Danio rerio Ribosomal L1 domain-containing protein 1 (rsl1d1) [F1R8M8]

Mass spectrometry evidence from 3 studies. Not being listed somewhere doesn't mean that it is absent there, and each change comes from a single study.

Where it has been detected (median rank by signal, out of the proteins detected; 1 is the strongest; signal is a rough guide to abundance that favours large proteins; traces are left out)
• liver — rank 1400 of 5200 (1 study)
• sperm — rank 1800 of 4700 (1 study)
• PAC2 cells — rank 2700 of 6400 (1 study)

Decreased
• day 28 (late stationary phase) vs day 4 (early exponential phase) [zebrafish PAC2 embryonic cell line cultured cells]: 1.6-fold (n=3)
• day 18 (early stationary phase) vs day 7 (mid-exponential phase) [zebrafish PAC2 embryonic cell line cultured cells]: 1.5-fold (n=3)